Mus musculus Dennd2c (DENN domain-containing protein 2C)

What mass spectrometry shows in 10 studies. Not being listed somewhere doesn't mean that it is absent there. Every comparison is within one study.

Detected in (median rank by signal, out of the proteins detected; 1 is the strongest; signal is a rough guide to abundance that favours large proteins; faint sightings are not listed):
  epididymal white adipose tissue; #3100 of 6700 (2 studies, 2700 to 3500)
  embryonic stem cells; #4200 of 6600 (2 studies, 2800 to 5500)

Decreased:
  Foxn1 overexpression vs GFP control, both in hypoxia [cultured mouse keratinocytes co-cultured with dermal fibroblasts]: 2.1x

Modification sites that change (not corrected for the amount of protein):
  S180 phosphorylation (Q6P9P8): 72 h of epiblast-like cell induction vs untreated [mouse embryonic stem cells (E14TG2a) differentiated towards epiblast-like cells]: quantified only in 0 min (n=4)
  S213 phosphorylation (Q6P9P8): 4OHT induction of cRAF-ErT2 (2 h) vs non-induced, both with DMSO [Erk1-knockout, Erk2-null mouse embryonic stem cells expressing analogue-sensitive Erk2 Q103A and inducible cRAF-ErT2]: 2.4x higher (n=3)
  S261 phosphorylation (Q6P9P8): HBSS starvation (1 h) vs fed DMEM, in ULK1-re-expressing cells [ULK1/ULK2 double knockout mouse embryonic fibroblasts]: 2.6x lower (n=5)
  S56 phosphorylation (Q6P9P8): 32 °C vs 37 °C, both in 350 mOsm/l medium [quiescent primary lung fibroblasts from mice, grown to confluence in culture]: 1.5x higher (n=2)
  Y361 phosphotyrosine (Q6P9P8): Fgfr2 lacking exon 18 vs full-length Fgfr2 [mouse NMuMG mammary epithelial cells stably expressing the indicated construct]: 1.9x lower (n=3)
  Y463 phosphotyrosine (Q6P9P8): Fgfr2 lacking exon 18 vs full-length Fgfr2 [mouse NMuMG mammary epithelial cells stably expressing the indicated construct]: 2.6x lower (n=3)